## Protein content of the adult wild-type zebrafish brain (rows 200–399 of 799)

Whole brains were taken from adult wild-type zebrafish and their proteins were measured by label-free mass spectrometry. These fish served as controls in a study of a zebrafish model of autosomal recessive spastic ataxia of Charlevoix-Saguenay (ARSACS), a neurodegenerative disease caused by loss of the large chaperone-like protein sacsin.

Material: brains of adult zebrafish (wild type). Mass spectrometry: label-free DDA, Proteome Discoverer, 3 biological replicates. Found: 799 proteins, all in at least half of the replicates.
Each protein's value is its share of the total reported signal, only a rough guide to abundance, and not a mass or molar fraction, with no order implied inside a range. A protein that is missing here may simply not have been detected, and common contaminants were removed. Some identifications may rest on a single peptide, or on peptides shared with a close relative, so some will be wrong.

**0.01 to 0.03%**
* abcb8, Mitochondrial potassium channel ATP-binding subunit [Q56A55]
* acbd5a, Acyl-CoA-binding domain-containing protein 5A [Q502L1]
* ache, Acetylcholinesterase [Q9DDE3]
* ak2, Adenylate kinase 2, mitochondrial [Q1L8L9]
* amotl2a, Angiomotin-like 2a [A1YB07]
* arglu1b, Arginine and glutamate-rich protein 1-B [Q7ZVW9]
* arl3, ADP-ribosylation factor-like protein 3 [Q1MTE5]
* atad1b, Outer mitochondrial transmembrane helix translocase [Q503W7]
* b2m, Beta-2-microglobulin [Q04475]
* btf3l4, Transcription factor BTF3 homolog 4 [Q6PC91]
* ccdc124, Coiled-coil domain-containing protein 124 [Q6PHE8]
* ccdc47, PAT complex subunit CCDC47 [Q66I12]
* ccdc88c, Protein Daple [A0A2R8QCI3]
* chmp3, Charged multivesicular body protein 3 [Q6NY88]
* chmp4c, Charged multivesicular body protein 4c [Q6IQ73]
* cisd2, CDGSH iron-sulfur domain-containing protein 2 [Q7T326]
* clstn1, Calsyntenin-1 [F1R520]
* coa3a, Cytochrome c oxidase assembly factor 3 homolog, mitochondrial [A8KB87]
* coq6, Ubiquinone biosynthesis monooxygenase COQ6, mitochondrial [F1RAX8]
* coq8a, Atypical kinase COQ8A, mitochondrial [Q5RGU1]
* crad, Capping protein inhibiting regulator of actin dynamics [Q5RG44]
* cyfip1, Cytoplasmic FMR1-interacting protein 1 homolog [Q90YM8]
* dap, Death-associated protein 1 homolog [Q9I9N1]
* ddrgk1, DDRGK domain-containing protein 1 [Q6P0E5]
* dhtkd1, 2-oxoadipate dehydrogenase complex component E1 [Q5PRA2]
* dlg2, Disks large homolog 2 [Q5PYH7]
* dnaaf19, Dynein axonemal assembly factor 19 [Q6DGB6]
* edf1, Endothelial differentiation-related factor 1 homolog [Q6PBY3]
* efr3b, Protein EFR3 homolog B [Q5SPP5]
* eif3a, Eukaryotic translation initiation factor 3 subunit A [Q6PCR7]
* eif3g, Eukaryotic translation initiation factor 3 subunit G [Q6DRC4]
* enpp6, Glycerophosphocholine cholinephosphodiesterase ENPP6 [Q5BKW7]
* ensa, Alpha-endosulfine [Q1L8X2]
* fam162b, Protein FAM162B [A3KP48]
* fam91a1, Protein FAM91A1 [Q6TEP1]
* farsa, Phenylalanine--tRNA ligase alpha subunit [Q1JPX3]
* fyna, Tyrosine-protein kinase fyna [Q6EWH2]
* gal, Galanin peptides [E7EZ53]
* gar1, H/ACA ribonucleoprotein complex subunit 1 [Q7ZVE0]
* gfm1, Elongation factor G, mitochondrial [Q08BB1]
* gid8b, Glucose-induced degradation protein 8-B homolog [E7FGY2]
* gltp, Glycolipid transfer protein [A2BG43]
* glyr1, Cytokine-like nuclear factor N-PAC [Q5RKN4]
* gnb2l1, Small ribosomal subunit protein RACK1 [O42248]
* gnb5a, Guanine nucleotide-binding protein subunit beta-5a [A1L271]
* gpd1l, Glycerol-3-phosphate dehydrogenase 1-like protein [Q5XIZ6]
* gulp1, PTB domain-containing engulfment adapter protein 1 [Q32PV0]
* hars, Histidine--tRNA ligase [E9QI36]
* hexim1, Protein HEXIM1 [A5D8S8]
* hibch, 3-hydroxyisobutyryl-CoA hydrolase, mitochondrial [Q58EB4]
* hmgcll1, 3-hydroxy-3-methylglutaryl-CoA lyase, cytoplasmic [A8WG57]
* hsd17b12b, Very-long-chain 3-oxoacyl-CoA reductase-B [Q6QA33]
* hyou1, Hypoxia up-regulated protein 1 [Q7ZUW2]
* ift172, Intraflagellar transport protein 172 homolog [Q5RHH4]
* irf2bp1, Interferon regulatory factor 2-binding protein 1 [Q1LV17]
* isoc1, Isochorismatase domain-containing protein 1 [Q08C33]
* lamc1, Laminin subunit gamma-1 [Q1LVF0]
* lgals3bpb, Galectin-3-binding protein B [Q6NY73]
* lrrc57, Leucine-rich repeat-containing protein 57 [Q6DHL5]
* lysmd2, LysM and putative peptidoglycan-binding domain-containing protein 2 [Q6DEF4]
* lzic, Protein LZIC [Q6DHH7]
* mcu, Calcium uniporter protein, mitochondrial [Q08BI9]
* mical3a, Protein-methionine sulfoxide oxidase mical3a [F1QH17]
* mix23, Protein MIX23 [Q6PBK1]
* mlec, Malectin [A9C3P0]
* mrpl41, Large ribosomal subunit protein mL41 [Q502B0]
* mt-nd2, NADH-ubiquinone oxidoreductase chain 2 [Q9MIY9]
* mt-nd4, NADH-ubiquinone oxidoreductase chain 4 [Q9MIY1]
* mt-nd5, NADH-ubiquinone oxidoreductase chain 5 [Q9MIY0]
* mtfp1, Mitochondrial fission process protein 1 [Q6PCS6]
* mturn, Maturin [P0C8M4]
* mtx3, Metaxin-3 [Q4VBW0]
* mvp, Major vault protein [Q6P3L0]
* mylpfa, Myosin regulatory light chain 2, skeletal muscle isoform A [O93409]
* myo1d, Unconventional myosin-Id [E7F9L8]
* naca, Nascent polypeptide-associated complex subunit alpha [Q8JIU7]
* ncaldb, Neurocalcin-delta B [Q6AXL4]
* nhp2, H/ACA ribonucleoprotein complex subunit 2-like protein [Q6PBV6]
* nmt2, Glycylpeptide N-tetradecanoyltransferase 2 [A7YT82]
* nrp1a, Neuropilin-1a [Q8QFX6]
* nrxn3a, Neurexin-3a [A1XQX8]
* opa3, Optic atrophy 3 protein homolog [Q1L9A2]
* pabpc1a, Polyadenylate-binding protein 1A [F1QB54]
* pafah1b1b, Lissencephaly-1 homolog B [Q803D2]
* pcdh19, Protocadherin-19 [F8W3X3]
* pgam5, Serine/threonine-protein phosphatase PGAM5, mitochondrial [Q502L2]
* phyhipl, Phytanoyl-CoA hydroxylase-interacting protein-like [A4QNW7]
* polr3c, DNA-directed RNA polymerase III subunit RPC3 [Q7ZUX1]
* prkra, Interferon-inducible double-stranded RNA-dependent protein kinase activator A homolog [B0V3F8]
* prom1a, Prominin-1-A [Q9W735]
* prxl2a, Peroxiredoxin-like 2A [Q6PBP3]
* psmb1, Proteasome subunit beta type-1 [Q6DRF3]
* pspc1, Paraspeckle component 1 [Q1JPY8]
* ptprf, Receptor-type tyrosine-protein phosphatase F [A4IFW2]
* purb, Transcriptional regulator protein Pur-beta [Q6PHK6]
* qki2, Protein quaking-B [Q6P104]
* rabl3, Rab-like protein 3 [Q6TNS7]
* rbbp4, Histone-binding protein RBBP4 [Q6P3H7]
* rbm8a, RNA-binding protein 8A [Q5D018]
* rfx4, Transcription factor RFX4 [A2BGA0]
* rgn, Regucalcin [Q6TLF6]
* rogdi, Protein rogdi homolog [Q7ZVT5]
* rp2, Protein XRP2 [F1QC45]
* rpl13, Large ribosomal subunit protein eL13 [Q90Z10]
* rpl18a, Large ribosomal subunit protein eL20 [Q7ZWJ4]
* rpl19, Large ribosomal subunit protein eL19 [Q6P5L3]
* rpl24, Large ribosomal subunit protein eL24 [Q8JGR4]
* rpl27, Large ribosomal subunit protein eL27 [Q7ZV82]
* rpl34, Large ribosomal subunit protein eL34 [Q7ZWJ7]
* rpl35, Large ribosomal subunit protein uL29 [Q8JHJ1]
* rpl36, Large ribosomal subunit protein eL36 [Q6Q415]
* rpl8, Large ribosomal subunit protein uL2 [Q6P0V6]
* rps15a, Small ribosomal subunit protein uS8 [Q6Q420]
* rps18, Small ribosomal subunit protein uS13 [Q8JGS9]
* rps7, Small ribosomal subunit protein eS7 [P62084]
* rps8, Small ribosomal subunit protein eS8 [P62247]
* rtn4ip1, NAD(P)H oxidoreductase RTN4IP1, mitochondrial [Q7T3C7]
* rtraf, RNA transcription, translation and transport factor protein [Q7ZUH1]
* samm50a, Sorting and assembly machinery component 50 homolog A [Q803G5]
* scamp5, Secretory carrier-associated membrane protein 5 [Q6P0C7]
* scrn2, Secernin-2 [Q5TYS5]
* sdf4, 45 kDa calcium-binding protein [Q7ZUC2]
* sdhaf2, Succinate dehydrogenase assembly factor 2, mitochondrial [A3KP74]
* sdhaf3, Succinate dehydrogenase assembly factor 3, mitochondrial [Q5XIY4]
* sec22bb, Vesicle-trafficking protein SEC22b-B [Q7SXP0]
* sfxn4, Sideroflexin-4 [A8E7G5]
* sirt2, NAD-dependent protein deacetylase sirtuin-2 [Q7ZVK3]
* slc12a2, Solute carrier family 12 member 2 [A0A0G2KTI4]
* slc17a6b, Vesicular glutamate transporter 2.1 [Q5W8I8]
* snd1, Staphylococcal nuclease domain-containing protein 1 [Q7ZT42]
* spata18, Mitochondria-eating protein [Q503Q1]
* ssbp1, Single-stranded DNA-binding protein, mitochondrial [B8A5I7]
* stau2, Double-stranded RNA-binding protein Staufen homolog 2 [Q7ZW47]
* stxbp5l, Syntaxin-binding protein 5-like [Q5SQE2]
* tbccd1, TBCC domain-containing protein 1 [A4QP31]
* tenm4, Teneurin-4 [Q9W7R3]
* timm50, Mitochondrial import inner membrane translocase subunit TIM50 [Q6NWD4]
* timm9, Mitochondrial import inner membrane translocase subunit Tim9 [Q9W762]
* tmem65, Transmembrane protein 65 [B3DHU2]
* tmx2b, Thioredoxin-related transmembrane protein 2-B [Q6IQC7]
* tollip, Toll-interacting protein [Q7ZV43]
* tomm20b, Mitochondrial import receptor subunit TOM20 homolog B [Q6DH66]
* tpi1a, Triosephosphate isomerase A [Q1MTI4]
* trappc14, Trafficking protein particle complex subunit 14 [E7F240]
* trh, Pro-thyrotropin-releasing hormone [Q5EDF9]
* trim71, E3 ubiquitin-protein ligase TRIM71 [E7FAM5]
* trio, Triple functional domain protein [Q1LUA6]
* ttc19, Tetratricopeptide repeat protein 19, mitochondrial [A4QP73]
* txndc17, Thioredoxin domain-containing protein 17 [Q6DBT3]
* uba5, Ubiquitin-like modifier-activating enzyme 5 [X1WER2]
* ubl4a, Ubiquitin-like protein 4A [Q7ZWB2]
* ubxn1, UBX domain-containing protein 1 [Q6NXA9]
* ufm1, Ubiquitin-fold modifier 1 [Q803Y4]
* uqcc2, Ubiquinol-cytochrome-c reductase complex assembly factor 2 [Q6PBU7]
* uqcc3, Ubiquinol-cytochrome-c reductase complex assembly factor 3 [B3DFP2]
* vac14, Protein VAC14 homolog [Q66L58]
* washc1, WASH complex subunit 1 [A4IG59]
* wdr11, WD repeat-containing protein 11 [F1QEB7]
* yars1, Tyrosine--tRNA ligase, cytoplasmic [Q6TGS6]
* ybx1, Y-box-binding protein 1 [B5DE31]
* ykt6, Synaptobrevin homolog YKT6 [Q7ZUN8]
* zdhhc20a, Palmitoyltransferase ZDHHC20-A [F1Q7H8]
* zgc:66022, Mitochondrial fission factor homolog B [Q7SZQ4]
* znf346, Zinc finger protein 346 [A2RV29]

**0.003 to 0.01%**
* acbd6, Acyl-CoA-binding domain-containing protein 6 [Q4V8X4]
* acsf2, Medium-chain acyl-CoA ligase ACSF2, mitochondrial [Q0P4F7]
* aldob, Fructose-bisphosphate aldolase B [Q8JH71]
* atad1a, Outer mitochondrial transmembrane helix translocase [Q7ZZ25]
* bcas2, Pre-mRNA-splicing factor SPF27 [Q5RKQ0]
* bhmt, Betaine--homocysteine S-methyltransferase 1 [Q32LQ4]
* cdv3, Protein CDV3 homolog [Q7T370]
* celf2, CUGBP Elav-like family member 2 [Q6P0B1]
* chmp5, Charged multivesicular body protein 5 [Q7T339]
* clvs2, Clavesin-2 [Q5SPP0]
* coq8b, Atypical kinase COQ8B, mitochondrial [A3QJU3]
* cyp26a1, Cytochrome P450 26A1 [P79739]
* dixdc1a, Dixin-A [Q804T6]
* dlg1, Disks large homolog 1 [Q5PYH6]
* eif3c, Eukaryotic translation initiation factor 3 subunit C [Q6PFQ2]
* ephb3, Ephrin type-B receptor 3 [O13147]
* gpc3, Glypican-3 [Q6V9Y8]
* hagh, Hydroxyacylglutathione hydrolase, mitochondrial [Q6P963]
* isoc2, Isochorismatase domain-containing protein 2 [A0JME6]
* kmo, Kynurenine 3-monooxygenase [Q1RLY6]
* ldhd, Probable D-lactate dehydrogenase, mitochondrial [F1QXM5]
* naxe, NAD(P)H-hydrate epimerase [Q6DHK1]
* nit2, Omega-amidase NIT2 [Q4VBV9]
* ptmaa, Prothymosin alpha-A [Q6NV32]
* rhbg, Ammonium transporter Rh type B [Q7T070]
* rpz, Protein rapunzel [F1QUP1]
* rtcb, RNA-splicing ligase RtcB homolog [Q6NZS4]
* selenbp1, Methanethiol oxidase [Q6PHD9]
* sf3b3, Splicing factor 3B subunit 3 [Q1LVE8]
* slc25a25b, Calcium-binding mitochondrial carrier protein SCaMC-2-B [A2CEQ0]
* slc30a9, Proton-coupled zinc antiporter SLC30A9, mitochondrial [Q5PQZ3]
* slc44a2, Choline transporter-like protein 2 [Q7SYC9]
* srrt, Serrate RNA effector molecule homolog [Q66I22]
* tma7, Translation machinery-associated protein 7 [Q05AK9]
* trnt1, CCA tRNA nucleotidyltransferase 1, mitochondrial [F6NXI9]
* tssc4, U5 small nuclear ribonucleoprotein TSSC4 [Q0P4A6]